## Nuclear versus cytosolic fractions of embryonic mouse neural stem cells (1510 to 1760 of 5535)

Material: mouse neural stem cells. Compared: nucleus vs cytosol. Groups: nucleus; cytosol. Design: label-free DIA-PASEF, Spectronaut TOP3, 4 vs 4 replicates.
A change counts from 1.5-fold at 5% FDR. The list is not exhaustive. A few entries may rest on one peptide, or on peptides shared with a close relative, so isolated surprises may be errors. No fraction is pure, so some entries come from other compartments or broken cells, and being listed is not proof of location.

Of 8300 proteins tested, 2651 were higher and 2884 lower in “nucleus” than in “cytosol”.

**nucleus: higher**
Cstf1 Cleavage stimulation factor subunit 1 [Q99LC2]  5.3x, 4/4 agree
Nsd1 Histone-lysine N-methyltransferase, H3 lysine-36 specific [O88491]  5.3x, 4/4 agree
Arvcf Splicing regulator ARVCF [P98203]  5.3x, 4/4 agree
Nsmce3 Non-structural maintenance of chromosomes element 3 homolog [Q9CPR8]  5.2x, 4/4 agree
Bahd1 Bromo adjacent homology domain-containing 1 protein [Q497V6]  5.2x, 4/4 agree
Cdc5l Cell division cycle 5-like protein [Q6A068]  5.2x, 4/4 agree
Zbtb9 Zinc finger and BTB domain-containing protein 9 [Q8CDC7]  5.2x, 4/4 agree
Selenoi Ethanolaminephosphotransferase 1 [Q80TA1]  5.2x, 4/4 agree
Utp3 Something about silencing protein 10 [Q9JI13]  5.2x, 4/4 agree
Lin54 Protein lin-54 homolog [Q571G4]  5.2x, 4/4 agree
Hnrnpa3 Heterogeneous nuclear ribonucleoprotein A3 [Q8BG05]  5.2x, 4/4 agree
H1-4 Histone H1.4 [P43274]  5.2x, 4/4 agree
Spin1 Spindlin-1 [Q61142]  5.2x, 4/4 agree
Caap1 Caspase activity and apoptosis inhibitor 1 [Q8VDY9]  5.1x, 4/4 agree
Hnrnpa0 Heterogeneous nuclear ribonucleoprotein A0 [Q9CX86]  5.1x, 4/4 agree
Rbpj Recombining binding protein suppressor of hairless [P31266]  5.1x, 4/4 agree
Gpx8 Probable glutathione peroxidase 8 [Q9D7B7]  5.1x, 4/4 agree
Hdac2 Histone deacetylase 2 [P70288]  5.1x, 4/4 agree
Ctnna1 Catenin alpha-1 [P26231]  5.1x, 4/4 agree
Hnrnpul2 Heterogeneous nuclear ribonucleoprotein U-like protein 2 [Q00PI9]  5.1x, 4/4 agree
Lig3 DNA ligase 3 [P97386]  5.1x, 4/4 agree
Tfcp2 Alpha-globin transcription factor CP2 [Q9ERA0]  5.1x, 4/4 agree
Meis3 Homeobox protein Meis3 [P97368]  5.1x, 4/4 agree
Rcor3 REST corepressor 3 [Q6PGA0]  5.1x, 4/4 agree
Mysm1 Deubiquitinase MYSM1 [Q69Z66]  5.1x, 4/4 agree
Chtop Chromatin target of PRMT1 protein [Q9CY57]  5.1x, 4/4 agree
Cept1 Choline/ethanolaminephosphotransferase 1 [Q8BGS7]  5.1x, 4/4 agree
Emd Emerin [O08579]  5.1x, 4/4 agree
Specc1 Cytospin-B [Q5SXY1]  5.1x, 4/4 agree
Tmbim6 Bax inhibitor 1 [Q9D2C7]  5.1x, 4/4 agree
Arl6ip5 PRA1 family protein 3 [Q8R5J9]  5.1x, 4/4 agree
Ing2 Inhibitor of growth protein 2 [Q9ESK4]  5.1x, 4/4 agree
Fndc3a Fibronectin type-III domain-containing protein 3A [Q8BX90]  5.1x, 4/4 agree
Lactb Serine beta-lactamase-like protein LACTB, mitochondrial [Q9EP89]  5.1x, 4/4 agree
Sf3a1 Splicing factor 3A subunit 1 [Q8K4Z5]  5x, 4/4 agree
Dhrs4 Dehydrogenase/reductase SDR family member 4 [Q99LB2]  5x, 4/4 agree
Jarid2 Protein Jumonji [Q62315]  5x, 4/4 agree
Samd1 Sterile alpha motif domain-containing protein 1 [D3YXK1]  5x, 4/4 agree
Smc5 Structural maintenance of chromosomes protein 5 [Q8CG46]  5x, 4/4 agree
Pclaf PCNA-associated factor [Q9CQX4]  5x, 4/4 agree
Sgf29 SAGA-associated factor 29 [Q9DA08]  5x, 4/4 agree
Snw1 SNW domain-containing protein 1 [Q9CSN1]  5x, 4/4 agree
Fbxo11 F-box only protein 11 [Q7TPD1]  5x, 4/4 agree
Api5 Apoptosis inhibitor 5 [O35841]  5x, 4/4 agree
Degs1 Sphingolipid delta(4)-desaturase DES1 [O09005]  5x, 4/4 agree
Gmeb1 Glucocorticoid modulatory element-binding protein 1 [Q9JL60]  5x, 4/4 agree
Eed Polycomb protein EED [Q921E6]  5x, 4/4 agree
Tmem41b Transmembrane protein 41B [Q8K1A5]  5x, 3/3 agree
Ss18 Protein SSXT [Q62280]  5x, 4/4 agree
Ppan Suppressor of SWI4 1 homolog [Q91YU8]  5x, 4/4 agree
Adpgk ADP-dependent glucokinase [Q8VDL4]  5x, 4/4 agree
IntS13 Integrator complex subunit 13 [Q8QZV7]  4.9x, 4/4 agree
Kat8 Histone acetyltransferase KAT8 [Q9D1P2]  4.9x, 4/4 agree
Cers1 Ceramide synthase 1 [P27545]  4.9x, 4/4 agree
Xab2 Pre-mRNA-splicing factor SYF1 [Q9DCD2]  4.9x, 4/4 agree
Slc39a7 Zinc transporter SLC39A7 [Q31125]  4.9x, 4/4 agree
Pcgf2 Polycomb group RING finger protein 2 [P23798]  4.9x, 4/4 agree
Lonp2 Lon protease homolog 2, peroxisomal [Q9DBN5]  4.9x, 4/4 agree
Casp8ap2 CASP8-associated protein 2 [Q9WUF3]  4.9x, 4/4 agree
Nfyb Nuclear transcription factor Y subunit beta [P63139]  4.9x, 4/4 agree
Hnrnpa2b1 Heterogeneous nuclear ribonucleoproteins A2/B1 [O88569]  4.9x, 4/4 agree
Ufl1 E3 UFM1-protein ligase 1 [Q8CCJ3]  4.9x, 4/4 agree
Tmx1 Thioredoxin-related transmembrane protein 1 [Q8VBT0]  4.9x, 4/4 agree
Ice1 Little elongation complex subunit 1 [E9Q286]  4.9x, 4/4 agree
Prdm10 PR domain zinc finger protein 10 [Q3UTQ7]  4.9x, 4/4 agree
Ptbp3 Polypyrimidine tract-binding protein 3 [Q8BHD7]  4.9x, 4/4 agree
Cstf2t Cleavage stimulation factor subunit 2 tau variant [Q8C7E9]  4.9x, 4/4 agree
Stim1 Stromal interaction molecule 1 [P70302]  4.8x, 4/4 agree
Sec63 Translocation protein SEC63 homolog [Q8VHE0]  4.8x, 4/4 agree
Tusc3 Dolichyl-diphosphooligosaccharide--protein glycosyltransferase subunit TUSC3 [Q8BTV1]  4.8x, 4/4 agree
Senp1 Sentrin-specific protease 1 [P59110]  4.8x, 4/4 agree
Etv6 Transcription factor ETV6 [P97360]  4.8x, 4/4 agree
Cyth1 Cytohesin-1 [Q9QX11]  4.8x, 4/4 agree
Ubtf Nucleolar transcription factor 1 [P25976]  4.8x, 4/4 agree
Rac2 Ras-related C3 botulinum toxin substrate 2 [Q05144]  4.8x, 2/2 agree
Rbbp5 Retinoblastoma-binding protein 5 [Q8BX09]  4.8x, 4/4 agree
Evl Ena/VASP-like protein [P70429]  4.8x, 4/4 agree
Ccdc47 PAT complex subunit CCDC47 [Q9D024]  4.8x, 4/4 agree
Phc2 Polyhomeotic-like protein 2 [Q9QWH1]  4.8x, 4/4 agree
Nthl1 Endonuclease III-like protein 1 [O35980]  4.8x, 4/4 agree
Neurog1 Neurogenin-1 [P70660]  4.8x, 4/4 agree
Thoc7 THO complex subunit 7 homolog [Q7TMY4]  4.8x, 4/4 agree
Plrg1 Pleiotropic regulator 1 [Q922V4]  4.8x, 4/4 agree
Tgif2 Homeobox protein TGIF2 [Q8C0Y1]  4.8x, 4/4 agree
Snrnp40 U5 small nuclear ribonucleoprotein 40 kDa protein [Q6PE01]  4.8x, 4/4 agree
Kdm2b Lysine-specific demethylase 2B [Q6P1G2]  4.8x, 4/4 agree
Tpr Nucleoprotein TPR [F6ZDS4]  4.8x, 4/4 agree
Orc4 Origin recognition complex subunit 4 [O88708]  4.8x, 4/4 agree
Wdr3 WD repeat-containing protein 3 [Q8BHB4]  4.8x, 4/4 agree
Abraxas1 BRCA1-A complex subunit Abraxas 1 [Q8BPZ8]  4.8x, 4/4 agree
Rad50 DNA repair protein RAD50 [P70388]  4.8x, 4/4 agree
Sec11a Signal peptidase complex catalytic subunit SEC11A [Q9R0P6]  4.7x, 4/4 agree
Tecr Very-long-chain enoyl-CoA reductase [Q9CY27]  4.7x, 4/4 agree
Gatad1 GATA zinc finger domain-containing protein 1 [Q920S3]  4.7x, 4/4 agree
Alyref THO complex subunit 4 [O08583]  4.7x, 4/4 agree
Nceh1 Neutral cholesterol ester hydrolase 1 [Q8BLF1]  4.7x, 3/3 agree
Zkscan1 Zinc finger protein with KRAB and SCAN domains 1 [Q8BGS3]  4.7x, 4/4 agree
Mdm1 Nuclear protein MDM1 [Q9D067]  4.7x, 4/4 agree
Baiap2 BAR/IMD domain-containing adapter protein 2 [Q8BKX1]  4.7x, 4/4 agree
Kif2c Kinesin-like protein KIF2C [Q922S8]  4.7x, 4/4 agree
Nectin2 Nectin-2 [P32507]  4.7x, 4/4 agree
Jagn1 Protein jagunal homolog 1 [Q5XKN4]  4.7x, 4/4 agree
Rbbp4 Histone-binding protein RBBP4 [Q60972]  4.7x, 4/4 agree
Nr2f6 Nuclear receptor subfamily 2 group F member 6 [P43136]  4.7x, 4/4 agree
Cnksr3 Connector enhancer of kinase suppressor of ras 3 [Q8BMA3]  4.7x, 4/4 agree
Mrrf Ribosome-recycling factor, mitochondrial [Q9D6S7]  4.7x, 4/4 agree
Arid4a AT-rich interactive domain-containing protein 4A [F8VPQ2]  4.6x, 4/4 agree
Nup50 Nuclear pore complex protein Nup50 [Q9JIH2]  4.6x, 4/4 agree
Zzz3 ZZ-type zinc finger-containing protein 3 [Q6KAQ7]  4.6x, 4/4 agree
Sptlc1 Serine palmitoyltransferase 1 [O35704]  4.6x, 4/4 agree
Setd1a Histone-lysine N-methyltransferase SETD1A [E9PYH6]  4.6x, 4/4 agree
Chsy1 Chondroitin sulfate synthase 1 [Q6ZQ11]  4.6x, 4/4 agree
Anln Anillin [Q8K298]  4.6x, 4/4 agree
Pacrgl PACRG-like protein [Q9D3X5]  4.6x, 4/4 agree
Tead2 Transcriptional enhancer factor TEF-4 [P48301]  4.6x, 4/4 agree
Hnrnpa1 Heterogeneous nuclear ribonucleoprotein A1 [P49312]  4.6x, 4/4 agree
Rai14 Ankycorbin [Q9EP71]  4.6x, 4/4 agree
Rbm34 RNA-binding protein 34 [Q8C5L7]  4.6x, 4/4 agree
Tet1 Methylcytosine dioxygenase TET1 [Q3URK3]  4.6x, 4/4 agree
Prdm6 Putative histone-lysine N-methyltransferase PRDM6 [Q3UZD5]  4.6x, 4/4 agree
Ube2j2 Ubiquitin-conjugating enzyme E2 J2 [Q6P073]  4.6x, 4/4 agree
Tanc1 Protein TANC1 [Q0VGY8]  4.6x, 4/4 agree
Myo1b Unconventional myosin-Ib [P46735]  4.5x, 4/4 agree
Ccdc134 Coiled-coil domain-containing protein 134 [Q8C7V8]  4.5x, 4/4 agree
Tfpt TCF3 fusion partner homolog [Q3U1J1]  4.5x, 4/4 agree

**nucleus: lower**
Fn3krp Ketosamine-3-kinase [Q8K274]  7.3x, 4/4 agree
Q8C5K5 Uncharacterized protein CXorf38 homolog  7.3x, 3/3 agree
Psmc3 26S proteasome regulatory subunit 6A [O88685]  7.3x, 4/4 agree
Tut1 Speckle targeted PIP5K1A-regulated poly(A) polymerase [Q8R3F9]  7.3x, 4/4 agree
Rusc2 AP-4 complex accessory subunit RUSC2 [Q80U22]  7.3x, 2/2 agree
Ahcyl1 S-adenosylhomocysteine hydrolase-like protein 1 [Q80SW1]  7.3x, 4/4 agree
Cab39l Calcium-binding protein 39-like [Q9DB16]  7.3x, 4/4 agree
Gan Gigaxonin [Q8CA72]  7.3x, 3/3 agree
Togaram1 TOG array regulator of axonemal microtubules protein 1 [Q6A070]  7.3x, 4/4 agree
Trnt1 CCA tRNA nucleotidyltransferase 1, mitochondrial [Q8K1J6]  7.3x, 4/4 agree
Rimoc1 RAB7A-interacting MON1-CCZ1 complex subunit 1 [Q8BR90]  7.3x, 4/4 agree
Rpain RPA-interacting protein [Q9CWY9]  7.3x, 2/2 agree
Map2k5 Dual specificity mitogen-activated protein kinase kinase 5 [Q9WVS7]  7.2x, 4/4 agree
Psmd7 26S proteasome non-ATPase regulatory subunit 7 [P26516]  7.2x, 4/4 agree
Ppp6r1 Serine/threonine-protein phosphatase 6 regulatory subunit 1 [Q7TSI3]  7.2x, 4/4 agree
Aldh9a1 4-trimethylaminobutyraldehyde dehydrogenase [Q9JLJ2]  7.2x, 4/4 agree
Arpp19 cAMP-regulated phosphoprotein 19 [P56212]  7.2x, 4/4 agree
Rplp2 Large ribosomal subunit protein P2 [P99027]  7.2x, 4/4 agree
Ipo7 Importin-7 [Q9EPL8]  7.2x, 4/4 agree
Cert1 Ceramide transfer protein [Q9EQG9]  7.2x, 3/3 agree
Dis3l2 DIS3-like exonuclease 2 [Q8CI75]  7.2x, 4/4 agree
Stambp STAM-binding protein [Q9CQ26]  7.2x, 2/2 agree
Ttc5 Tetratricopeptide repeat protein 5 [Q99LG4]  7.2x, 4/4 agree
Acaca Acetyl-CoA carboxylase 1 [Q5SWU9]  7.2x, 4/4 agree
Xpo6 Exportin-6 [Q924Z6]  7.1x, 4/4 agree
Limd1 LIM domain-containing protein 1 [Q9QXD8]  7.1x, 4/4 agree
Brat1 Integrator complex assembly factor BRAT1 [Q8C3R1]  7.1x, 3/3 agree
Ube2n Ubiquitin-conjugating enzyme E2 N [P61089]  7.1x, 4/4 agree
Ado 2-aminoethanethiol dioxygenase [Q6PDY2]  7.1x, 4/4 agree
Aif1l Allograft inflammatory factor 1-like [Q9EQX4]  7.1x, 4/4 agree
Rad23b UV excision repair protein RAD23 homolog B [P54728]  7.1x, 4/4 agree
Drg2 Developmentally-regulated GTP-binding protein 2 [Q9QXB9]  7.1x, 4/4 agree
Prpsap1 Phosphoribosyl pyrophosphate synthase-associated protein 1 [Q9D0M1]  7.1x, 4/4 agree
Hddc2 5'-deoxynucleotidase HDDC2 [Q3SXD3]  7.1x, 4/4 agree
Nedd4 E3 ubiquitin-protein ligase NEDD4 [P46935]  7.1x, 4/4 agree
Acss2 Acetyl-coenzyme A synthetase, cytoplasmic [Q9QXG4]  7.1x, 4/4 agree
Sugt1 Protein SGT1 homolog [Q9CX34]  7.1x, 4/4 agree
Hif1an Hypoxia-inducible factor 1-alpha inhibitor [Q8BLR9]  7.1x, 4/4 agree
Eif2b2 Translation initiation factor eIF2B subunit beta [Q99LD9]  7.1x, 4/4 agree
Tsr2 Pre-rRNA-processing protein TSR2 homolog [Q8C8T8]  7.1x, 4/4 agree
Atp6v1a V-type proton ATPase catalytic subunit A [P50516]  7x, 4/4 agree
Crip2 Cysteine-rich protein 2 [Q9DCT8]  7x, 4/4 agree
Naa50 N-alpha-acetyltransferase 50 [Q6PGB6]  7x, 4/4 agree
Lypla2 Acyl-protein thioesterase 2 [Q9WTL7]  7x, 4/4 agree
Psma4 Proteasome subunit alpha type-4 [Q9R1P0]  7x, 4/4 agree
Eif2b4 Translation initiation factor eIF2B subunit delta [Q61749]  7x, 4/4 agree
Dhps Deoxyhypusine synthase [Q3TXU5]  7x, 2/2 agree
Npepl1 Probable aminopeptidase NPEPL1 [Q6NSR8]  7x, 4/4 agree
Ubqln2 Ubiquilin-2 [Q9QZM0]  7x, 4/4 agree
Zwilch Protein zwilch homolog [Q8R060]  7x, 4/4 agree
Gmps GMP synthase [glutamine-hydrolyzing] [Q3THK7]  7x, 4/4 agree
Commd1 COMM domain-containing protein 1 [Q8K4M5]  7x, 4/4 agree
Asrgl1 Isoaspartyl peptidase/L-asparaginase [Q8C0M9]  7x, 4/4 agree
Akap9 A-kinase anchor protein 9 [Q70FJ1]  7x, 4/4 agree
Gsdme Gasdermin-E [Q9Z2D3]  6.9x, 3/3 agree
Gmds GDP-mannose 4,6 dehydratase [Q8K0C9]  6.9x, 4/4 agree
Cope Coatomer subunit epsilon [O89079]  6.9x, 4/4 agree
Rps27a Ubiquitin-ribosomal protein eS31 fusion protein [P62983]  6.9x, 4/4 agree
Usp15 Ubiquitin carboxyl-terminal hydrolase 15 [Q8R5H1]  6.9x, 4/4 agree
Fcsk L-fucose kinase [Q7TMC8]  6.9x, 3/3 agree
Ppp4r1 Serine/threonine-protein phosphatase 4 regulatory subunit 1 [Q8K2V1]  6.9x, 4/4 agree
Prepl Prolyl endopeptidase-like [Q8C167]  6.9x, 4/4 agree
Dicer1 Endoribonuclease Dicer [Q8R418]  6.9x, 4/4 agree
Psmc5 26S proteasome regulatory subunit 8 [P62196]  6.9x, 4/4 agree
Anxa4 Annexin A4 [P97429]  6.9x, 2/2 agree
Ywhae 14-3-3 protein epsilon [P62259]  6.9x, 4/4 agree
Akr7a2 Aflatoxin B1 aldehyde reductase member 2 [Q8CG76]  6.8x, 4/4 agree
Rpl35a Large ribosomal subunit protein eL33 [O55142]  6.8x, 4/4 agree
Eef2 Elongation factor 2 [P58252]  6.8x, 4/4 agree
Hars1 Histidine--tRNA ligase, cytoplasmic [Q61035]  6.8x, 4/4 agree
Lztfl1 Leucine zipper transcription factor-like protein 1 [Q9JHQ5]  6.8x, 4/4 agree
Psmd3 26S proteasome non-ATPase regulatory subunit 3 [P14685]  6.8x, 4/4 agree
Cyhr1 Cysteine and histidine-rich protein 1 [Q9QXA1]  6.8x, 3/3 agree
Elac2 Zinc phosphodiesterase ELAC protein 2 [Q80Y81]  6.8x, 4/4 agree
Lars1 Leucine--tRNA ligase, cytoplasmic [Q8BMJ2]  6.8x, 4/4 agree
Eif2a Eukaryotic translation initiation factor 2A [Q8BJW6]  6.8x, 4/4 agree
Calb2 Calretinin [Q08331]  6.7x, 2/2 agree
Fbxo3 F-box only protein 3 [Q9DC63]  6.7x, 4/4 agree
Mon2 Protein MON2 homolog [Q80TL7]  6.7x, 4/4 agree
Ubr4 E3 ubiquitin-protein ligase UBR4 [A2AN08]  6.7x, 4/4 agree
Eif3g Eukaryotic translation initiation factor 3 subunit G [Q9Z1D1]  6.7x, 4/4 agree
Eif4h Eukaryotic translation initiation factor 4H [Q9WUK2]  6.7x, 4/4 agree
Riok2 Serine/threonine-protein kinase RIO2 [Q9CQS5]  6.7x, 4/4 agree
Rassf2 Ras association domain-containing protein 2 [Q8BMS9]  6.7x, 4/4 agree
Lypla1 Acyl-protein thioesterase 1 [P97823]  6.7x, 4/4 agree
Pfn1 Profilin-1 [P62962]  6.7x, 4/4 agree
Eef1akmt1 EEF1A lysine methyltransferase 1 [Q9CY45]  6.7x, 2/2 agree
Tax1bp3 Tax1-binding protein 3 [Q9DBG9]  6.7x, 4/4 agree
Eif4a1 Eukaryotic initiation factor 4A-I [P60843]  6.7x, 4/4 agree
Carm1 Histone-arginine methyltransferase CARM1 [Q9WVG6]  6.7x, 4/4 agree
Otulin Ubiquitin thioesterase otulin [Q3UCV8]  6.7x, 3/3 agree
Csk Tyrosine-protein kinase CSK [P41241]  6.7x, 4/4 agree
Aimp2 Aminoacyl tRNA synthase complex-interacting multifunctional protein 2 [Q8R010]  6.7x, 4/4 agree
Capn2 Calpain-2 catalytic subunit [O08529]  6.6x, 4/4 agree
Ppp1r1a Protein phosphatase 1 regulatory subunit 1A [Q9ERT9]  6.6x, 3/3 agree
Cdv3 Protein CDV3 [Q4VAA2]  6.6x, 4/4 agree
Capns1 Calpain small subunit 1 [O88456]  6.6x, 4/4 agree
Dcaf1 DDB1- and CUL4-associated factor 1 [Q80TR8]  6.6x, 4/4 agree
Lrrc58 Leucine-rich repeat-containing protein 58 [Q3UGP9]  6.6x, 4/4 agree
Ttc33 Tetratricopeptide repeat protein 33 [Q9D6K7]  6.6x, 4/4 agree
Bles03 UPF0696 protein C11orf68 homolog [Q8VD62]  6.6x, 4/4 agree
Ywhag 14-3-3 protein gamma [P61982]  6.6x, 4/4 agree
Psmb3 Proteasome subunit beta type-3 [Q9R1P1]  6.6x, 4/4 agree
Man2c1 Alpha-mannosidase 2C1 [Q91W89]  6.6x, 3/3 agree
Psmd11 26S proteasome non-ATPase regulatory subunit 11 [Q8BG32]  6.6x, 4/4 agree
Dpp8 Dipeptidyl peptidase 8 [Q80YA7]  6.6x, 2/2 agree
Ubr7 Putative E3 ubiquitin-protein ligase UBR7 [Q8BU04]  6.6x, 4/4 agree
Rnf181 E3 ubiquitin-protein ligase RNF181 [Q9CY62]  6.6x, 2/2 agree
Sestd1 SEC14 domain and spectrin repeat-containing protein 1 [Q80UK0]  6.6x, 4/4 agree
Eno3 Beta-enolase [P21550]  6.5x, 4/4 agree
Psmd13 26S proteasome non-ATPase regulatory subunit 13 [Q9WVJ2]  6.5x, 4/4 agree
Psmd12 26S proteasome non-ATPase regulatory subunit 12 [Q9D8W5]  6.5x, 4/4 agree
Ntan1 Protein N-terminal asparagine amidohydrolase [Q64311]  6.5x, 3/3 agree
Rexo2 Oligoribonuclease, mitochondrial [Q9D8S4]  6.5x, 4/4 agree
Znf330 Zinc finger protein 330 [Q922H9]  6.5x, 4/4 agree
Map2k6 Dual specificity mitogen-activated protein kinase kinase 6 [P70236]  6.5x, 4/4 agree
Kdm8 Bifunctional peptidase and arginyl-hydroxylase JMJD5 [Q9CXT6]  6.5x, 2/2 agree
Eif2b5 Translation initiation factor eIF2B subunit epsilon [Q8CHW4]  6.5x, 4/4 agree
Qrich1 Transcriptional regulator QRICH1 [Q3UA37]  6.5x, 4/4 agree
Tsc22d1 TSC22 domain family protein 1 [P62500]  6.4x, 3/3 agree
Btf3 Transcription factor BTF3 [Q64152]  6.4x, 4/4 agree
Rabgap1 Rab GTPase-activating protein 1 [A2AWA9]  6.4x, 4/4 agree
Lsm12 Protein LSM12 [Q9D0R8]  6.4x, 4/4 agree
Sirt1 NAD-dependent protein deacetylase sirtuin-1 [Q923E4]  6.4x, 4/4 agree
Cse1l Exportin-2 [Q9ERK4]  6.4x, 4/4 agree
Vcp Transitional endoplasmic reticulum ATPase [Q01853]  6.4x, 4/4 agree